## Bacteroides thetaiotaomicron Transcriptional regulator, AraC/XylS family (BT_1847)

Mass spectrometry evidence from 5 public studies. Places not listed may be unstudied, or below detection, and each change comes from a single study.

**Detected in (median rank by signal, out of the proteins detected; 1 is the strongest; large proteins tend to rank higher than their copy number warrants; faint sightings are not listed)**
- cultured cells (Bacteroides thetaiotaomicron with Agathobacter rectalis) [#51 of 2000 (1 study)]
- cultured cells [#88 of 1900 (4 studies, 69 to 150)]

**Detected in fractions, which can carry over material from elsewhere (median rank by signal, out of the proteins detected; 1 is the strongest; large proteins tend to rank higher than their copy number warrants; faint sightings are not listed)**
- cultured cells, membranes [#150 of 3200 (1 study)]

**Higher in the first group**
- BT1221 (G6PDH) deletion vs wild type [whole cells of Bacteroides thetaiotaomicron VPI-5482]: 2.6× (n=6)
- rokA (glucokinase) deletion vs wild type [whole cells of Bacteroides thetaiotaomicron VPI-5482]: 2.5× (n=5)

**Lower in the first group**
- ppGpp0 in rokA deletion vs rokA deletion alone [whole cells of Bacteroides thetaiotaomicron VPI-5482]: 1.7× (n=5)